PA4399 Corrinoid adenosyltransferase, Pseudomonas aeruginosa

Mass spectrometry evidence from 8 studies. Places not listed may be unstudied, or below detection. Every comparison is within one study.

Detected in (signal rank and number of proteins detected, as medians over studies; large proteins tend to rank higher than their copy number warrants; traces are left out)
- cultured cells (Pseudomonas aeruginosa with Pseudomonas phage WCHPA-P1)  no. 800 of 3400 (1 study)
- cultured cells  no. 1700 of 3800 (5 studies, 1200 to 2100)
- cultured cells (Pseudomonas aeruginosa with Pseudomonas phage phiKZ)  no. 1800 of 3300 (1 study)

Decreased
- Pseudomonas aeruginosa clinical isolate LESB58 grown in cation-adjusted Mueller-Hinton broth | carbenicillin (4 h) vs untreated 4 h control | 1.9× (n=4)

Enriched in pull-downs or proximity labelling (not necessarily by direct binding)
- probe-labelled, biotin-enriched proteins from Pseudomonas aeruginosa PAO1 cells | heme probe IW02 vs DMSO | 2.2× (n=4)